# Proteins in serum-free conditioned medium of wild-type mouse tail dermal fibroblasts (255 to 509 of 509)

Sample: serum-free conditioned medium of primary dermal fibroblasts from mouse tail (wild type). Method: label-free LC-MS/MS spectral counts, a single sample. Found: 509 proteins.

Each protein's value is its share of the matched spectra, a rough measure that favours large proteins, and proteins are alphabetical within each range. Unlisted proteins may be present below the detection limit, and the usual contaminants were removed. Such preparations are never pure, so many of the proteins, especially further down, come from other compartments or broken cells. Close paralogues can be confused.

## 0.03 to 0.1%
gene_name	protein
3	Serine protease MASP3
Acly	ATP-citrate synthase
Adamts1	A disintegrin and metalloproteinase with thrombospondin motifs 1
Ap2a1	AP-2 complex subunit alpha-1
Ap2b1	AP-2 complex subunit beta
Arhgdib	Rho GDP-dissociation inhibitor 2
Arpc1b	Actin-related protein 2/3 complex subunit 1B
Arpc3	Actin-related protein 2/3 complex subunit 3
Arpc4	Actin-related protein 2/3 complex subunit 4
Arpc5	Actin-related protein 2/3 complex subunit 5
Arsa	Arylsulfatase A
Asns	Asparagine synthetase [glutamine-hydrolyzing]
Atox1	Copper transport protein ATOX1
Cand1	Cullin-associated NEDD8-dissociated protein 1
Capg	Macrophage-capping protein
Cavin1	Caveolae-associated protein 1
Ccl7	C-C motif chemokine 7
Ccl8	C-C motif chemokine 8
Cct4	T-complex protein 1 subunit delta
Cdc42	Cell division control protein 42 homolog
Cdh2	Cadherin-2
Ckb	Creatine kinase B-type
Cnbp	CCHC-type zinc finger nucleic acid binding protein
Copa	Coatomer subunit alpha
Copb2	Coatomer subunit beta'
Cops3	COP9 signalosome complex subunit 3
Copz1	Coatomer subunit zeta-1
Coro1c	Coronin-1C
Cox6b1	Cytochrome c oxidase subunit 6B1
Cstb	Cystatin-B
Ddb1	DNA damage-binding protein 1
Ddx39b	Spliceosome RNA helicase Ddx39b
Dync1h1	Cytoplasmic dynein 1 heavy chain 1
Eif3a	Eukaryotic translation initiation factor 3 subunit A
Eprs1	Bifunctional glutamate/proline--tRNA ligase
Erh	Enhancer of rudimentary homolog
Fabp5	Fatty acid-binding protein 5
Fbn2	Fibrillin-2
Ganab	Neutral alpha-glucosidase AB
Gars1	Glycine--tRNA ligase
Ggh	Gamma-glutamyl hydrolase
Glo1	Lactoylglutathione lyase
Gstp1	Glutathione S-transferase P 1
H2ac4	Histone H2A type 1-B
Hdgf	Hepatoma-derived growth factor
Hexb	Beta-hexosaminidase subunit beta
Hint1	Adenosine 5'-monophosphoramidase HINT1
Hmga2	High mobility group protein HMGI-C
Hmgb1	High mobility group protein B1
Hnrnpa3	Heterogeneous nuclear ribonucleoprotein A3
Hnrnpc	Heterogeneous nuclear ribonucleoproteins C1/C2
Hprt1	Hypoxanthine-guanine phosphoribosyltransferase
Ifi30	Gamma-interferon-inducible lysosomal thiol reductase
Igfbp7	Insulin-like growth factor-binding protein 7
Inhba	Inhibin beta A chain
Ipo5	Importin-5
Lasp1	LIM and SH3 domain protein 1
Lgals3	Galectin-3
Lrp1	Prolow-density lipoprotein receptor-related protein 1
Lta4h	Leukotriene A-4 hydrolase
Lyz2	Lysozyme C-2
Man2b2	Epididymis-specific alpha-mannosidase
Manf	Mesencephalic astrocyte-derived neurotrophic factor
Mapre1	Microtubule-associated protein RP/EB family member 1
Mdh1	Malate dehydrogenase, cytoplasmic
Mif	Macrophage migration inhibitory factor
Mmp3	Stromelysin-1
Mtpn	Myotrophin
Myl9	Myosin regulatory light polypeptide 9
Naca	Nascent polypeptide-associated complex subunit alpha, muscle-specific form
Ncam1	Neural cell adhesion molecule 1
Niban2	Protein Niban 2
Otub1	Ubiquitin thioesterase OTUB1
P4ha1	Prolyl 4-hydroxylase subunit alpha-1
Pafah1b2	Platelet-activating factor acetylhydrolase IB subunit alpha2
Park7	Parkinson disease protein 7 homolog
Pcbp1	Poly(rC)-binding protein 1
Plod1	Procollagen-lysine,2-oxoglutarate 5-dioxygenase 1
Pls3	Plastin-3
Ppic	Peptidyl-prolyl cis-trans isomerase C
Ppp2r1a	Serine/threonine-protein phosphatase 2A 65 kDa regulatory subunit A alpha isoform
Prkcsh	Glucosidase 2 subunit beta
Prmt1	Protein arginine N-methyltransferase 1
Psma1	Proteasome subunit alpha type-1
Psma2	Proteasome subunit alpha type-2
Psma4	Proteasome subunit alpha type-4
Psma6	Proteasome subunit alpha type-6
Psmb1	Proteasome subunit beta type-1
Psmb3	Proteasome subunit beta type-3
Psmb4	Proteasome subunit beta type-4
Psmb6	Proteasome subunit beta type-6
Ptbp1	Polypyrimidine tract-binding protein 1
Ptms	Parathymosin
Ptn	Pleiotrophin
Rad23b	UV excision repair protein RAD23 homolog B
Ran	GTP-binding nuclear protein Ran
Ranbp1	Ran-specific GTPase-activating protein
Rbm3	RNA-binding protein 3
Rexo2	Oligoribonuclease, mitochondrial
Rpl10a	Large ribosomal subunit protein uL1
Rpl12	Large ribosomal subunit protein uL11
Rplp0	Large ribosomal subunit protein uL10
Rplp1	Large ribosomal subunit protein P1
Rps10	Small ribosomal subunit protein eS10
Rps12	Small ribosomal subunit protein eS12
Rps21	Small ribosomal subunit protein eS21
Rsu1	Ras suppressor protein 1
Sars1	Serine--tRNA ligase, cytoplasmic
Sec31a	Protein transport protein Sec31A
Septin7	Septin-7
Septin9	Septin-9
Serpine2	Glia-derived nexin
Set	Protein SET
Sfpq	Splicing factor, proline- and glutamine-rich
Slit3	Slit homolog 3 protein
Smoc2	SPARC-related modular calcium-binding protein 2
Smpdl3a	Cyclic GMP-AMP phosphodiesterase SMPDL3A
Snd1	Staphylococcal nuclease domain-containing protein 1
Snrpb	Small nuclear ribonucleoprotein-associated protein B
Snrpd1	Small nuclear ribonucleoprotein Sm D1
Snrpd3	Small nuclear ribonucleoprotein Sm D3
St13	Hsc70-interacting protein
Taldo1	Transaldolase
Tardbp	TAR DNA-binding protein 43
Thy1	Thy-1 membrane glycoprotein
Timp1	Metalloproteinase inhibitor 1
Txndc17	Thioredoxin domain-containing protein 17
Txnl1	Thioredoxin-like protein 1
Uap1l1	UDP-N-acetylhexosamine pyrophosphorylase-like protein 1
Ube2n	Ubiquitin-conjugating enzyme E2 N
Vps35	Vacuolar protein sorting-associated protein 35
Ywhaq	14-3-3 protein theta
Zyx	Zyxin

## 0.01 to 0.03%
gene_name	name
Actr2	Actin-related protein 2
Agrn	Agrin
Ak1	Adenylate kinase isoenzyme 1
Akr1b1	Aldo-keto reductase family 1 member B1
Alyref	THO complex subunit 4
Ap2m1	AP-2 complex subunit mu
Apex1	DNA repair nuclease/redox regulator APEX1
Aprt	Adenine phosphoribosyltransferase
Atic	Bifunctional purine biosynthesis protein ATIC
Atp6ap1	V-type proton ATPase subunit S1
Atp6v1a	V-type proton ATPase catalytic subunit A
Bag3	BAG family molecular chaperone regulator 3
Basp1	Brain acid soluble protein 1
C1ra	Complement C1r-A subcomponent
C1s1	Complement C1s-1 subcomponent
Caprin1	Caprin-1
Capza2	F-actin-capping protein subunit alpha-2
Capzb	F-actin-capping protein subunit beta
Cast	Calpastatin
Cct7	T-complex protein 1 subunit eta
Cd81	CD81 antigen
Cdv3	Protein CDV3
Cfl2	Cofilin-2
Ckap4	Cytoskeleton-associated protein 4
Col2a1	Collagen alpha-1(II) chain
Cotl1	Coactosin-like protein
Creg1	Protein CREG1
Crk	Adapter molecule crk
Csrp2	Cysteine and glycine-rich protein 2
Ctsf	Cathepsin F
Cttn	Src substrate cortactin
Cycs	Cytochrome c, somatic
Dpp7	Dipeptidyl peptidase 2
Dynlrb1	Dynein light chain roadblock-type 1
Ehd2	EH domain-containing protein 2
Eif2s1	Eukaryotic translation initiation factor 2 subunit 1
Eif3b	Eukaryotic translation initiation factor 3 subunit B
Eif4a1	Eukaryotic initiation factor 4A-I
Eif6	Eukaryotic translation initiation factor 6
Esyt1	Extended synaptotagmin-1
Ewsr1	RNA-binding protein EWS
Fkbp3	Peptidyl-prolyl cis-trans isomerase FKBP3
Fkbp7	Peptidyl-prolyl cis-trans isomerase FKBP7
Fkbp9	Peptidyl-prolyl cis-trans isomerase FKBP9
Flii	Protein flightless-1 homolog
Fus	RNA-binding protein FUS
G3bp1	Ras GTPase-activating protein-binding protein 1
Gaa	Lysosomal alpha-glucosidase
Gar1	H/ACA ribonucleoprotein complex subunit 1
Gart	Trifunctional purine biosynthetic protein adenosine-3
Glb1	Beta-galactosidase
Got2	Aspartate aminotransferase, mitochondrial
H2bc4	Histone H2B type 1-C/E/G
H4c1	Histone H4
Hexa	Beta-hexosaminidase subunit alpha
Hspa13	Heat shock 70 kDa protein 13
Idh1	Isocitrate dehydrogenase [NADP] cytoplasmic
Igf2r	Cation-independent mannose-6-phosphate receptor
Ipo7	Importin-7
Isg15	Ubiquitin-like protein ISG15
Kars1	Lysine--tRNA ligase
Loxl3	Lysyl oxidase homolog 3
Lpp	Lipoma-preferred partner homolog
Ltbp2	Latent-transforming growth factor beta-binding protein 2
Masp1	Mannan-binding lectin serine protease 1
Matn2	Matrilin-2
Me1	NADP-dependent malic enzyme
Mfap2	Microfibrillar-associated protein 2
Mfap4	Microfibril-associated glycoprotein 4
Mfge8	Lactadherin
Mmp14	Matrix metalloproteinase-14
Mtap	S-methyl-5'-thioadenosine phosphorylase
Nap1l1	Nucleosome assembly protein 1-like 1
Nars1	Asparagine--tRNA ligase, cytoplasmic
Npepps	Puromycin-sensitive aminopeptidase
Olfml3	Olfactomedin-like protein 3
Ostf1	Osteoclast-stimulating factor 1
Oxr1	Oxidation resistance protein 1
Pdcd5	Programmed cell death protein 5
Pfdn5	Prefoldin subunit 5
Pitpna	Phosphatidylinositol transfer protein alpha isoform
Plbd2	Putative phospholipase B-like 2
Plod3	Multifunctional procollagen lysine hydroxylase and glycosyltransferase LH3
Plxdc2	Plexin domain-containing protein 2
Pnp	Purine nucleoside phosphorylase
Prl7c1	Prolactin-7C1
Prpf19	Pre-mRNA-processing factor 19
Psat1	Phosphoserine aminotransferase
Psma3	Proteasome subunit alpha type-3
Psma5	Proteasome subunit alpha type-5
Psmb2	Proteasome subunit beta type-2
Psmb5	Proteasome subunit beta type-5
Psmc2	26S proteasome regulatory subunit 7
Psmc3	26S proteasome regulatory subunit 6A
Psmd2	26S proteasome non-ATPase regulatory subunit 2
Ptx3	Pentraxin-related protein PTX3
Qars1	Glutamine--tRNA ligase
Rbbp4	Histone-binding protein RBBP4
Rbmx	RNA-binding motif protein, X chromosome
Rcn1	Reticulocalbin-1
Rpl5	Large ribosomal subunit protein uL18
Rps16	Small ribosomal subunit protein uS9
Rps18	Small ribosomal subunit protein uS13
Rtn4	Reticulon-4
Sdcbp	Syntenin-1
Sdf4	45 kDa calcium-binding protein
Sh3bgrl3	SH3 domain-binding glutamic acid-rich-like protein 3
Snrpd2	Small nuclear ribonucleoprotein Sm D2
Snx3	Sorting nexin-3
Spp1	Osteopontin
Thop1	Thimet oligopeptidase
Tmsb4x	Thymosin beta-4
Ttn	Titin
Tuba1c	Tubulin alpha-1C chain
Ube2v1	Ubiquitin-conjugating enzyme E2 variant 1
Ucp3	Putative mitochondrial transporter UCP3
Uggt1	UDP-glucose:glycoprotein glucosyltransferase 1
Ugp2	UTP--glucose-1-phosphate uridylyltransferase
Uso1	General vesicular transport factor p115
Vwa5a	von Willebrand factor A domain-containing protein 5A
Xpnpep1	Xaa-Pro aminopeptidase 1
Ywhah	14-3-3 protein eta